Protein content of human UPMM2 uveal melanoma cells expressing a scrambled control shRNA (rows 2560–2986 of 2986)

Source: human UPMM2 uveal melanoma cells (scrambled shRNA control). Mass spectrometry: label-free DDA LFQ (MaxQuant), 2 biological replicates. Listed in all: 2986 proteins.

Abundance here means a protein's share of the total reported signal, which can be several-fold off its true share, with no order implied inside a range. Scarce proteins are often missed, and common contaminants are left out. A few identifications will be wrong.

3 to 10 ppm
L-aminoadipate-semialdehyde dehydrogenase-phosphopantetheinyl transferase (AASDHPPT) [Q9NRN7]; ATP-binding cassette sub-family C member 4 (ABCC4) [O15439]; Arf-GAP with coiled-coil, ANK repeat and PH domain-containing protein 2 (ACAP2) [Q15057]; Peroxisomal acyl-coenzyme A oxidase 3 (ACOX3) [O15254]; Activity-dependent neuroprotector homeobox protein (ADNP) [Q9H2P0]; Afadin (AFDN) [J3KN01]; Protein AHNAK2 (AHNAK2) [Q8IVF2]; Aldo-keto reductase family 1 member B1 (AKR1B1) [P15121]; Delta-aminolevulinic acid dehydratase (ALAD) [P13716]; Serine/threonine-protein phosphatase 6 regulatory ankyrin repeat subunit C (ANKRD52) [Q8NB46]; Anthrax toxin receptor 1 (ANTXR1) [Q9H6X2]; Apoptotic protease-activating factor 1 (APAF1) [O14727]; Amyloid beta precursor like protein 2 (APLP2) [Q06481]; RNA helicase aquarius (AQR) [O60306]; ADP-ribosylation factor GTPase-activating protein 1 (ARFGAP1) [Q8N6T3]; Rho guanine nucleotide exchange factor 1 (ARHGEF1) [Q92888]; Rho guanine nucleotide exchange factor 12 (ARHGEF12) [Q9NZN5]; Rho guanine nucleotide exchange factor 18 (ARHGEF18) [Q6ZSZ5]; ADP-ribosylation factor-like protein 2 (ARL2) [P36404]; Armadillo repeat-containing X-linked protein 4 (ARMCX4) [Q5H9R4]; Argininosuccinate lyase (ASL) [P04424]; Copper transport protein ATOX1 (ATOX1) [O00244].
Sodium/potassium-transporting ATPase subunit alpha-2 (ATP1A2) [P50993]; Beta-2-microglobulin (B2M) [P61769]; BRISC and BRCA1-A complex member 2 (BABAM2) [Q9NXR7]; BAR/IMD domain-containing adapter protein 2-like 1 (BAIAP2L1) [Q9UHR4]; Brain acid soluble protein 1 (BASP1) [P80723]; Branched-chain alpha-ketoacid dehydrogenase kinase (BCKDK) [O14874]; Bcl-2-associated transcription factor 1 (BCLAF1) [Q9NYF8]; Protein bicaudal D homolog 2 (BICD2) [Q8TD16]; BCL2/adenovirus E1B 19 kDa protein-interacting protein 2 (BNIP2) [Q12982]; Bisphosphoglycerate mutase (BPGM) [P07738]; Bone marrow stromal antigen 2 (BST2) [Q10589]; Biotinidase (BTD) [P43251]; Transcription factor BTF3 homolog 4 (BTF3L4) [Q96K17]; CARS [E9PLP0]; E3 ubiquitin-protein ligase CBL (CBL) [P22681]; Parafibromin (CDC73) [Q6P1J9]; CDP-diacylglycerol--inositol 3-phosphatidyltransferase (CDIPT) [O14735]; CDK5 regulatory subunit-associated protein 3 (CDK5RAP3) [Q96JB5]; Cyclin-dependent kinase 9 (CDK9) [P50750]; CCAAT/enhancer-binding protein zeta (CEBPZ) [Q03701]; Cilia- and flagella-associated protein 298 (CFAP298) [P57076]; H(+)/Cl(-) exchange transporter 3 (CLCN3) [P51790].
Ceroid-lipofuscinosis neuronal protein 6 (CLN6) [Q9NWW5]; Lipid scramblase CLPTM1L (CLPTM1L) [Q96KA5]; Cap-specific mRNA (nucleoside-2'-O-)-methyltransferase 1 (CMTR1) [Q8N1G2]; Calponin-2 (CNN2) [Q99439]; Metal transporter CNNM3 (CNNM3) [Q8NE01]; CCR4-NOT transcription complex subunit 10 (CNOT10) [Q9H9A5]; CCR4-NOT transcription complex subunit 11 (CNOT11) [Q9UKZ1]; Cytochrome c oxidase assembly factor 3 homolog, mitochondrial (COA3) [Q9Y2R0]; Conserved oligomeric Golgi complex subunit 3 (COG3) [Q96JB2]; COP9 signalosome complex subunit 7b (COPS7B) [Q9H9Q2]; COP9 signalosome complex subunit 8 (COPS8) [Q99627]; Cytochrome c oxidase subunit 6A1, mitochondrial (COX6A1) [P12074]; Carboxypeptidase D (CPD) [O75976]; Cytoplasmic polyadenylation element-binding protein 2 (CPEB2/CPEB3) [Q7Z5Q1]; protein disulfide-isomerase (CRELD1) [A0A804HKP9]; Tyrosine-protein kinase CSK (CSK) [P41240]; Beta-catenin-like protein 1 (CTNNBL1) [Q8WYA6]; Dynactin subunit 3 (DCTN3) [O75935]; Probable ATP-dependent RNA helicase DDX27 (DDX27) [Q96GQ7]; ATP-dependent RNA helicase DDX51 (DDX51) [Q8N8A6]; ATP-dependent RNA helicase DDX54 (DDX54) [Q8TDD1]; Probable ATP-dependent RNA helicase DDX56 (DDX56) [Q9NY93].
DENN domain-containing protein 4C (DENND4C) [Q5VZ89]; D-glutamate cyclase, mitochondrial (DGLUCY) [H0YB09]; Dehydrogenase/reductase SDR family member 11 (DHRS11) [Q6UWP2]; Dehydrogenase/reductase SDR family member 7B (DHRS7B) [Q6IAN0]; ATP-dependent DNA/RNA helicase DHX36 (DHX36) [Q9H2U1]; Protein diaphanous homolog 2 (DIAPH2) [O60879]; DnaJ homolog subfamily B member 4 (DNAJB4) [Q9UDY4]; Mitochondrial import inner membrane translocase subunit TIM14 (DNAJC19) [Q96DA6]; Dedicator of cytokinesis protein 8 (DOCK8) [Q8NF50]; Dolichol-phosphate mannosyltransferase subunit 1 (DPM1) [O60762]; Dolichol-phosphate mannosyltransferase subunit 3 (DPM3) [Q9P2X0]; Dynein light chain roadblock-type 1 (DYNLRB1/DYNLRB2) [Q9NP97]; Dynein light chain Tctex-type 3 (DYNLT3) [P51808]; Extracellular matrix protein 1 (ECM1) [Q16610]; Eukaryotic elongation factor 2 kinase (EEF2K) [O00418]; Translation initiation factor eIF2B subunit alpha (EIF2B1) [Q14232]; Translation initiation factor eIF2B subunit beta (EIF2B2) [P49770]; EARP and GARP complex-interacting protein 1 (EIPR1) [Q53HC9]; Elongin-A (ELOA) [Q14241]; ER membrane protein complex subunit 2 (EMC2) [Q15006]; Endoglin (ENG) [P17813]; Mammalian ependymin-related protein 1 (EPDR1) [Q9UM22].
Endoplasmic reticulum aminopeptidase 1 (ERAP1) [Q9NZ08]; Erbin (ERBIN) [Q96RT1]; General transcription and DNA repair factor IIH helicase subunit XPD (ERCC2) [P18074]; Exonuclease 1 (EXO1) [Q9UQ84]; Exosome complex component RRP40 (EXOSC3) [Q9NQT5]; Exosome complex component RRP41 (EXOSC4) [Q9NPD3]; Junctional adhesion molecule A (F11R) [Q9Y624]; FH1/FH2 domain-containing protein 3 (FHOD3) [Q2V2M9]; FAD synthase (FLAD1) [Q8NFF5]; Formin-like protein 2 (FMNL2) [Q96PY5]; Ketosamine-3-kinase (FN3KRP) [Q9HA64]; Focadhesin (FOCAD) [Q5VW36]; FAD-dependent oxidoreductase domain-containing protein 1 (FOXRED1) [Q96CU9]; Fucose-1-phosphate guanylyltransferase (FPGT) [O14772]; Glutamate--cysteine ligase regulatory subunit (GCLM) [P48507]; Growth hormone-inducible transmembrane protein (GHITM) [Q9H3K2]; Glycerol kinase (GK/GK3) [P32189]; Glomulin (GLMN) [Q92990]; Glycosyltransferase 8 domain-containing protein 1 (GLT8D1) [Q68CQ7]; Ganglioside GM2 activator (GM2A) [P17900]; GEM-interacting protein (GMIP) [Q9P107]; Guanine nucleotide-binding protein G(i) subunit alpha-3 (GNAI3) [P08754].
Golgin subfamily A member 5 (GOLGA5) [Q8TBA6]; G-protein coupled receptor 161 (GPR161) [Q8N6U8]; Golgi pH regulator B (GPR89B/GPR89A) [P0CG08]; G-protein coupled receptor family C group 5 member B (GPRC5B) [Q9NZH0]; GRAM domain-containing protein 4 (GRAMD4) [Q6IC98]; Beta-adrenergic receptor kinase 1 (GRK2) [P25098]; Progranulin (GRN) [P28799]; General transcription factor 3C polypeptide 4 (GTF3C4) [Q9UKN8]; GTP-binding protein 4 (GTPBP4) [Q9BZE4]; Histone H1.2 (H1-2) [P16403]; 5'-deoxynucleotidase HDDC2 (HDDC2) [Q7Z4H3]; Guanosine-3',5'-bis(diphosphate) 3'-pyrophosphohydrolase MESH1 (HDDC3) [Q8N4P3]; Heme-binding protein 1 (HEBP1) [Q9NRV9]; Protein HEXIM1 (HEXIM1) [O94992]; Biotin--protein ligase (HLCS) [P50747]; Porphobilinogen deaminase (HMBS) [P08397]; Non-histone chromosomal protein HMG-17 (HMGN2) [P05204]; BLOC-2 complex member HPS6 (HPS6) [Q86YV9]; Heparan sulfate 2-O-sulfotransferase 1 (HS2ST1) [Q7LGA3]; Heat shock 70 kDa protein 12A (HSPA12A) [O43301]; 10 kDa heat shock protein, mitochondrial (HSPE1-MOB4) [S4R3N1]; Protein Red (IK) [Q13123].
Scaffold protein ILK (ILK) [Q13418]; Protein IMPACT (IMPACT) [Q9P2X3]; IST1 homolog (IST1) [P53990]; Integrin alpha-2 (ITGA2) [P17301]; E3 ubiquitin-protein ligase KCMF1 (KCMF1) [Q9P0J7]; Alpha-ketoglutarate dehydrogenase component 4 (KGD4) [P82909]; Uncharacterized protein KIAA2013 (KIAA2013) [Q8IYS2]; Kinesin-like protein KIF21A (KIF21A) [Q7Z4S6]; KRR1 small subunit processome component homolog (KRR1) [Q13601]; Kynurenine--oxoglutarate transaminase 3 (KYAT3) [Q6YP21]; Ragulator complex protein LAMTOR1 (LAMTOR1) [Q6IAA8]; La-related protein 7 (LARP7) [Q4G0J3]; Leucine carboxyl methyltransferase 1 (LCMT1) [Q9UIC8]; Lipid droplet-associated hydrolase (LDAH) [Q9H6V9]; Low-density lipoprotein receptor (LDLR) [P01130]; RNA polymerase-associated protein LEO1 (LEO1) [Q8WVC0]; Lysophosphatidylcholine acyltransferase 2 (LPCAT2) [Q7L5N7]; Phosphatidate phosphatase LPIN1 (LPIN1) [Q14693]; Leucine-rich repeat and calponin homology domain-containing protein 1 (LRCH1) [Q9Y2L9]; Leucine-rich repeat-containing protein 41 (LRRC41) [Q15345]; Protein LSM12 (LSM12) [Q3MHD2]; Protein LSM14 homolog A (LSM14A) [Q8ND56].
U6 snRNA-associated Sm-like protein LSm7 (LSM7) [Q9UK45]; Protein mago nashi homolog 2 (MAGOHB) [Q96A72]; Alpha-mannosidase 2x (MAN2A2) [P49641]; Mitogen-activated protein kinase kinase kinase kinase 2 (MAP4K2) [Q12851]; Serine/threonine-protein kinase MARK2 (MARK2) [Q7KZI7]; Methionine--tRNA ligase, mitochondrial (MARS2) [Q96GW9]; Malignant T-cell-amplified sequence 1 (MCTS1/MCTS2) [Q9ULC4]; Mediator of DNA damage checkpoint protein 1 (MDC1) [Q14676]; Protein MEMO1 (MEMO1) [Q9Y316]; Mitofusin-1 (MFN1) [Q8IWA4]; Melanoma inhibitory activity protein 2 (MIA2) [Q96PC5]; MICAL-like protein 1 (MICALL1) [Q8N3F8]; Methylmalonic aciduria type A protein, mitochondrial (MMAA) [Q8IVH4]; Corrinoid adenosyltransferase MMAB (MMAB) [Q96EY8]; U3 small nucleolar ribonucleoprotein protein MPP10 (MPHOSPH10) [O00566]; Mitochondrial inner membrane protein Mpv17 (MPV17) [P39210]; Large ribosomal subunit protein uL13m (MRPL13) [Q9BYD1]; Large ribosomal subunit protein bL28m (MRPL28) [Q13084]; Large ribosomal subunit protein uL3m (MRPL3) [P09001]; Large ribosomal subunit protein mL46 (MRPL46) [Q9H2W6]; Small ribosomal subunit protein mS31 (MRPS31) [Q92665]; Small ribosomal subunit protein mS35 (MRPS35) [P82673].
Small ribosomal subunit protein uS5m (MRPS5) [P82675]; NADH-ubiquinone oxidoreductase chain 4 (MT-ND4) [P03905]; 5-formyltetrahydrofolate cyclo-ligase (MTHFS) [P49914]; Phosphatidylinositol-3-phosphate phosphatase MTMR1 (MTMR1) [Q13613]; Microtubule-associated tumor suppressor 1 (MTUS1) [Q9ULD2]; Myosin regulatory light polypeptide 9 (MYL9) [P24844]; Myosin light chain kinase, smooth muscle (MYLK) [Q15746]; N-alpha-acetyltransferase 16, NatA auxiliary subunit (NAA16) [Q6N069]; Alpha-N-acetylgalactosaminidase (NAGA) [P17050]; Nuclear distribution protein nudE homolog 1 (NDE1) [Q9NXR1]; NADH dehydrogenase [ubiquinone] 1 beta subcomplex subunit 3 (NDUFB3) [O43676]; NADH dehydrogenase [ubiquinone] iron-sulfur protein 6, mitochondrial (NDUFS6) [O75380]; Protein NEDD1 (NEDD1) [Q8NHV4]; Negative elongation factor C/D (NELFCD) [Q8IXH7]; Peptide-N(4)-(N-acetyl-beta-glucosaminyl)asparagine amidase (NGLY1) [Q96IV0]; NLR family member X1 (NLRX1) [Q86UT6]; Nucleolar complex protein 4 homolog (NOC4L) [Q9BVI4]; N-terminal Xaa-Pro-Lys N-methyltransferase 1 (NTMT1) [Q9BV86]; Cytosolic Fe-S cluster assembly factor NUBP2 (NUBP2) [Q9Y5Y2]; Iron-sulfur cluster transfer protein NUBPL (NUBPL) [Q8TB37]; NudC domain-containing protein 2 (NUDCD2) [Q8WVJ2]; Uridine diphosphate glucose pyrophosphatase NUDT14 (NUDT14) [O95848].
FMR1-interacting protein NUFIP2 (NUFIP2) [Q7Z417]; Protein numb homolog (NUMB) [P49757]; Nuclear pore complex protein Nup153 (NUP153) [P49790]; Nucleoporin Nup43 (NUP43) [Q8NFH3]; Nuclear pore complex protein Nup50 (NUP50) [Q9UKX7]; Nucleoporin p54 (NUP54) [Q7Z3B4]; Nuclear pore complex protein Nup85 (NUP85) [Q9BW27]; Protein O-GlcNAcase (OGA) [O60502]; Oxysterol-binding protein-related protein 11 (OSBPL11) [Q9BXB4]; Prolyl 4-hydroxylase subunit alpha-2 (P4HA2) [O15460]; RNA polymerase II-associated factor 1 homolog (PAF1) [Q8N7H5]; Serine/threonine-protein kinase PAK 1 (PAK1) [Q13153]; Poly(A) polymerase alpha (PAPOLA) [P51003]; Protein mono-ADP-ribosyltransferase PARP10 (PARP10) [Q53GL7]; Protocadherin gamma-C3 (PCDHGC3) [Q9UN70]; PCI domain-containing protein 2 (PCID2) [Q5JVF3]; Programmed cell death protein 5 (PDCD5) [O14737]; Chronophin (PDXP) [Q96GD0]; Peflin (PEF1) [Q9UBV8]; Peroxisomal membrane protein 11B (PEX11B) [O96011]; Peroxisomal membrane protein PEX14 (PEX14) [O75381]; 14 kDa phosphohistidine phosphatase (PHPT1) [Q9NRX4].
Phosphatidylinositol 4-kinase beta (PI4KB) [Q9UBF8]; GPI ethanolamine phosphate transferase 2, catalytic subunit (PIGG) [Q5H8A4]; Phosphoinositide 3-kinase regulatory subunit 4 (PIK3R4) [Q99570]; Phosphoinositide 3-kinase regulatory subunit 6 (PIK3R6) [Q5UE93]; Peptidyl-prolyl cis-trans isomerase NIMA-interacting 1 (PIN1) [Q13526]; PITH domain-containing protein 1 (PITHD1) [Q9GZP4]; Plexin-B1 (PLXNB1) [O43157]; Protein PML (PML) [P29590]; Pinin (PNN) [Q9H307]; RNA-binding protein PNO1 (PNO1) [Q9NRX1]; Patatin-like phospholipase domain-containing protein 2 (PNPLA2) [Q96AD5]; Protein O-glucosyltransferase 1 (POGLUT1) [Q8NBL1]; DNA polymerase subunit gamma-1 (POLG) [P54098]; DNA-directed RNA polymerase III subunit RPC5 (POLR3E) [Q9NVU0]; Liprin-beta-1 (PPFIBP1) [Q86W92]; Inositol hexakisphosphate and diphosphoinositol-pentakisphosphate kinase 2 (PPIP5K2) [O43314]; Protein phosphatase 1 regulatory subunit 14B (PPP1R14B) [Q96C90]; Phostensin (PPP1R18) [Q6NYC8]; Neurabin-2 (PPP1R9B) [Q96SB3]; Serine/threonine-protein phosphatase 2A 65 kDa regulatory subunit A beta isoform (PPP2R1B) [P30154]; Serine/threonine-protein phosphatase 2A 55 kDa regulatory subunit B alpha isoform (PPP2R2A) [P63151]; Protein phosphatase 3 catalytic subunit alpha (PPP3CA) [Q08209].
Protein PRRC1 (PRRC1) [Q96M27]; Phosphatidylserine synthase 2 (PTDSS2) [Q9BVG9]; Parathymosin (PTMS) [P20962]; Pumilio RNA binding family member 2 (PUM2) [A0A0C4DG68]; Periodic tryptophan protein 1 homolog (PWP1) [Q13610]; Periodic tryptophan protein 2 homolog (PWP2) [Q15269]; KH domain-containing RNA-binding protein QKI (QKI) [Q96PU8]; Glutaminyl-peptide cyclotransferase-like protein (QPCTL) [Q9NXS2]; Transcriptional regulator QRICH1 (QRICH1) [Q2TAL8]; Ras-related protein Ral-A (RALA) [P11233]; Rap guanine nucleotide exchange factor 6 (RAPGEF6) [Q8TEU7]; Probable RNA-binding protein 19 (RBM19) [Q9Y4C8]; RNA-binding protein 27 (RBM27) [Q9P2N5]; RCC1-like G exchanging factor-like protein (RCC1L) [Q96I51]; RNA 3'-terminal phosphate cyclase-like protein (RCL1) [Q9Y2P8]; Retinol dehydrogenase 13 (RDH13) [Q8NBN7]; Oligoribonuclease, mitochondrial (REXO2) [Q9Y3B8]; Replication factor C subunit 2 (RFC2) [P35250]; Replication factor C subunit 4 (RFC4) [P35249]; GTP-binding protein Rheb (RHEB) [Q15382]; Chaperone Ric-8A (RIC8A) [Q9NPQ8]; Receptor-interacting serine/threonine-protein kinase 2 (RIPK2) [O43353].
E3 ubiquitin-protein ligase BRE1A (RNF20) [Q5VTR2]; E3 ubiquitin-protein ligase RNF31 (RNF31) [Q96EP0]; Ribosomal protein S6 kinase beta-1 (RPS6KB1) [P23443]; Ras-related GTP-binding protein C (RRAGC/RRAGD) [Q9HB90]; Ribosomal RNA-processing protein 8 (RRP8) [O43159]; Ras suppressor protein 1 (RSU1) [Q15404]; RNA polymerase-associated protein RTF1 homolog (RTF1) [Q92541]; Scaffold attachment factor B1 (SAFB) [Q15424]; Small COPII coat GTPase SAR1B (SAR1B) [Q9Y6B6]; Sarcosine dehydrogenase, mitochondrial (SARDH) [Q9UL12]; SCY1-like protein 2 (SCYL2) [Q6P3W7]; Protein sidekick-2 (SDK2) [Q58EX2]; SEC14-like protein 2 (SEC14L2) [O76054]; Septin-6 (SEPTIN6) [Q14141]; Small glutamine-rich tetratricopeptide repeat-containing protein beta (SGTB) [Q96EQ0]; SH3 domain-containing protein 19 (SH3D19) [Q5HYK7]; Sigma non-opioid intracellular receptor 1 (SIGMAR1) [Q99720]; NAD-dependent protein deacetylase sirtuin-3, mitochondrial (SIRT3) [Q9NTG7]; Monocarboxylate transporter 4 (SLC16A3) [O15427]; Solute carrier family 25 member 32 (SLC25A32) [Q9H2D1]; Equilibrative nucleoside transporter 1 (SLC29A1) [Q99808]; SWI/SNF-related matrix-associated actin-dependent regulator of chromatin subfamily E member 1 (SMARCE1) [Q969G3].
Nonsense-mediated mRNA decay factor SMG9 (SMG9) [Q9H0W8]; Sphingomyelin phosphodiesterase 4 (SMPD4) [Q9NXE4]; Protein-lysine N-trimethyltransferase SMYD5 (SMYD5) [Q6GMV2]; Synaptosomal-associated protein 23 (SNAP23) [O00161]; Alpha-synuclein (SNCA) [P37840]; Small nuclear ribonucleoprotein G (SNRPG/SNRPGP15) [P62308]; Beta-1-syntrophin (SNTB1) [Q13884]; SNW domain-containing protein 1 (SNW1) [Q13573]; Sorting nexin-18 (SNX18) [Q96RF0]; Spatacsin (SPG11) [Q96JI7]; SPRY domain-containing protein 4 (SPRYD4) [Q8WW59]; Serine palmitoyltransferase 2 (SPTLC2) [O15270]; Serine/arginine-rich splicing factor 11 (SRSF11) [Q05519]; Signal transducer and activator of transcription 2 (STAT2) [P52630]; Serine/threonine-protein kinase 3 (STK3) [Q13188]; Stonin-1 (STON1) [Q9Y6Q2]; Syntaxin-5 (STX5) [Q13190]; Syntaxin-6 (STX6) [O43752]; Syntaxin-8 (STX8) [Q9UNK0]; Supervillin (SVIL) [O95425]; Threonine--tRNA ligase 2, cytoplasmic (TARS3) [A2RTX5]; Deoxyribonuclease TATDN1 (TATDN1) [Q6P1N9].
TBC1 domain family member 13 (TBC1D13) [Q9NVG8]; TBC domain-containing protein kinase-like protein (TBCK) [Q8TEA7]; Treacle protein (TCOF1) [Q13428]; Tudor domain-containing protein 7 (TDRD7) [Q8NHU6]; Tectonin beta-propeller repeat-containing protein 2 (TECPR2) [O15040]; Testis-expressed protein 264 (TEX264) [Q9Y6I9]; Transforming growth factor-beta receptor-associated protein 1 (TGFBRAP1) [Q8WUH2]; Mitochondrial import inner membrane translocase subunit Tim29 (TIMM29) [Q9BSF4]; Talin-2 (TLN2) [Q9Y4G6]; Calcium load-activated calcium channel (TMCO1) [Q9UM00]; Transmembrane protein 131 (TMEM131) [Q92545]; Transmembrane protein 245 (TMEM245) [Q9H330]; Transmembrane protein 65 (TMEM65) [Q6PI78]; Tropomodulin-1 (TMOD1) [P28289]; Protein O-mannosyl-transferase TMTC3 (TMTC3) [Q6ZXV5]; Target of EGR1 protein 1 (TOE1) [Q96GM8]; Tonsoku-like protein (TONSL) [Q96HA7]; Tubulin polymerization-promoting protein (TPPP) [O94811]; TraB domain-containing protein (TRABD) [Q9H4I3]; Trafficking protein particle complex subunit 9 (TRAPPC9) [Q96Q05]; E3 ubiquitin-protein ligase TRIM4 (TRIM4) [Q9C037]; E3 ubiquitin-protein ligase TRIM56 (TRIM56) [Q9BRZ2].
tRNA (guanine(27)-N(2))-dimethyltransferase (TRMT1L) [Q7Z2T5]; tRNA (guanine(37)-N(1))-methyltransferase (TRMT5) [Q32P41]; Tetratricopeptide repeat protein 7B (TTC7B) [Q86TV6]; Tetratricopeptide repeat protein 9C (TTC9C) [Q8N5M4]; Thioredoxin domain-containing protein 12 (TXNDC12) [O95881]; Thymidine phosphorylase (TYMP) [P19971]; Peroxisomal leader peptide-processing protease (TYSND1) [Q2T9J0]; Ubiquitin-associated domain-containing protein 2 (UBAC2) [Q8NBM4]; Ubiquitin-protein ligase E3C (UBE3C) [Q15386]; Ubiquitin-like protein 7 (UBL7) [Q96S82]; E3 ubiquitin-protein ligase UBR1 (UBR1) [Q8IWV7]; UBX domain-containing protein 4 (UBXN4) [Q92575]; UBX domain-containing protein 7 (UBXN7) [O94888]; 2-hydroxyacylsphingosine 1-beta-galactosyltransferase (UGT8) [Q16880]; Protein unc-13 homolog B (UNC13B) [O14795]; Unconventional prefoldin RPB5 interactor 1 (URI1) [O94763]; Ubiquitin carboxyl-terminal hydrolase 32 (USP32) [Q8NFA0]; U3 small nucleolar RNA-associated protein 4 homolog (UTP4) [Q969X6]; U3 small nucleolar RNA-associated protein 6 homolog (UTP6) [Q9NYH9]; Vesicle-associated membrane protein 7 (VAMP7) [P51809]; Vacuolar protein sorting-associated protein 4A (VPS4A) [Q9UN37]; Vacuolar protein sorting-associated protein 8 homolog (VPS8) [Q8N3P4].
Vacuolar protein sorting-associated protein VTA1 homolog (VTA1) [Q9NP79]; Wings apart-like protein homolog (WAPL) [Q7Z5K2]; Tryptophan--tRNA ligase, mitochondrial (WARS2) [Q9UGM6]; WW domain-binding protein 2 (WBP2) [Q969T9]; WD repeat-containing protein 3 (WDR3) [Q9UNX4]; WD repeat-containing protein 37 (WDR37) [Q9Y2I8]; WD repeat-containing protein 91 (WDR91) [A4D1P6]; ATPase WRNIP1 (WRNIP1) [Q96S55]; WW domain-containing transcription regulator protein 1 (WWTR1) [Q9GZV5]; Xaa-Pro aminopeptidase 3 (XPNPEP3) [Q9NQH7]; 5'-3' exoribonuclease 1 (XRN1) [Q8IZH2]; Y-box-binding protein 3 (YBX3) [P16989]; Synaptobrevin homolog YKT6 (YKT6) [O15498]; Transcriptional repressor protein YY1 (YY1) [P25490]; Zinc finger CCCH-type antiviral protein 1-like (ZC3HAV1L) [Q96H79]; Zinc finger E-box-binding homeobox 2 (ZEB2) [O60315]; DBIRD complex subunit ZNF326 (ZNF326) [Q5BKZ1]; Cytoplasmic 60S subunit biogenesis factor ZNF622 (ZNF622) [Q969S3]; Zinc finger protein 638 (ZNF638) [Q14966]; Zinc finger Ran-binding domain-containing protein 2 (ZRANB2) [O95218].

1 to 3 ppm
ATP-binding cassette sub-family C member 10 (ABCC10) [Q5T3U5]; Acyl-coenzyme A thioesterase 8 (ACOT8) [O14734]; Serine/threonine-protein kinase A-Raf (ARAF) [P10398]; ATP synthase F(1) complex subunit epsilon, mitochondrial (ATP5F1E/ATP5F1EP2) [P56381]; Coiled-coil domain-containing protein 85C (CCDC85C) [A6NKD9]; Cytochrome c oxidase assembly factor 1 homolog (COA1) [Q9GZY4]; COMM domain-containing protein 2 (COMMD2) [Q86X83]; Carbamoyl-phosphate synthase [ammonia], mitochondrial (CPS1) [P31327]; Di-N-acetylchitobiase (CTBS) [Q01459]; CWF19-like protein 1 (CWF19L1) [Q69YN2]; DNA damage-binding protein 2 (DDB2) [Q92466]; Dystonin (DST) [Q03001]; Dysbindin (DTNBP1) [Q96EV8]; ER membrane protein complex subunit 8 (EMC8) [O43402]; GTP-binding protein 10 (GTPBP10) [A4D1E9]; HCLS1-associated protein X-1 (HAX1) [O00165]; BLOC-2 complex member HPS5 (HPS5) [Q9UPZ3]; Interferon regulatory factor 2-binding protein 1 (IRF2BP1) [Q8IU81]; Keratinocyte-associated transmembrane protein 2 (KCT2) [Q8NC54]; Keratin, type I cytoskeletal 19 (KRT19) [P08727]; LIM and calponin homology domains-containing protein 1 (LIMCH1) [Q9UPQ0]; GATOR2 complex protein MIOS (MIOS) [Q9NXC5]; CDK-activating kinase assembly factor MAT1 (MNAT1) [P51948]; Large ribosomal subunit protein uL23m (MRPL23) [Q16540]; Unconventional myosin-XIX (MYO19) [Q96H55].
N-acylneuraminate-9-phosphatase (NANP) [Q8TBE9]; Complex I intermediate-associated protein 30, mitochondrial (NDUFAF1) [Q9Y375]; Notchless protein homolog 1 (NLE1) [Q9NVX2]; 28S rRNA (cytosine-C(5))-methyltransferase (NSUN5) [Q96P11]; Putative PIP5K1A and PSMD4-like protein (PIPSL) [A2A3N6]; Phosphatidylserine decarboxylase proenzyme, mitochondrial (PISD) [Q9UG56]; 1-phosphatidylinositol 4,5-bisphosphate phosphodiesterase beta-2 (PLCB2) [Q00722]; Phospholipid scramblase 1 (PLSCR1) [O15162]; Proteasome assembly chaperone 1 (PSMG1) [O95456]; Receptor-type tyrosine-protein phosphatase alpha (PTPRA) [P18433]; Guanine nucleotide exchange factor for Rab-3A (RAB3IL1) [Q8TBN0]; Pre-mRNA-splicing factor RBM22 (RBM22) [Q9NW64]; Protein S100-A16 (S100A16) [Q96FQ6]; Specifically androgen-regulated gene protein (SARG) [Q9BW04]; Protein SCAF11 (SCAF11) [Q99590]; Selenoprotein F (SELENOF) [O60613]; Mitochondrial carnitine/acylcarnitine carrier protein (SLC25A20) [O43772]; Protein SON (SON) [P18583]; Sphingosine kinase 2 (SPHK2) [Q9NRA0]; TBC1 domain family member 4 (TBC1D4) [O60343]; DGAT1/2-independent enzyme synthesizing storage lipids (TMEM68) [Q96MH6]; Transcription intermediary factor 1-alpha (TRIM24) [O15164]; Terminal uridylyltransferase 7 (TUT7) [Q5VYS8]; Uridine-cytidine kinase-like 1 (UCKL1) [Q9NWZ5]; Ubiquitin carboxyl-terminal hydrolase 25 (USP25) [Q9UHP3].
WD repeat domain phosphoinositide-interacting protein 3 (WDR45B) [Q5MNZ6]; MYND-type zinc finger-containing chromatin reader ZMYND8 (ZMYND8) [Q9ULU4].

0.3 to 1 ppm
Polycystin-1 (PKD1) [P98161]; Receptor expression-enhancing protein 6 (REEP6) [Q96HR9]; Tetratricopeptide repeat protein 5 (TTC5) [Q8N0Z6].